## hnrnpdl (Heterogeneous nuclear ribonucleoprotein D-like), Xenopus tropicalis

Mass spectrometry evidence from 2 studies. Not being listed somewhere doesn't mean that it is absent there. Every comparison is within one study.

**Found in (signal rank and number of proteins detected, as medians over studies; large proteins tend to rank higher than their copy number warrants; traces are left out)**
* embryo; #500 of 1900 (1 study)
* toe tip; #560 of 2300 (1 study)
* toe tip with claw; #770 of 2100 (1 study)
* back skin; #1200 of 2100 (1 study)

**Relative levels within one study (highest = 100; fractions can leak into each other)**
* toe tip 100, toe tip with claw 68, back skin 20

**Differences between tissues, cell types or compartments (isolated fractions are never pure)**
* clawless outer toe tips vs back skin — Xenopus tropicalis — 4.9x higher (n=3)
* clawed inner toe tips vs back skin — Xenopus tropicalis — 3.2x higher (n=3)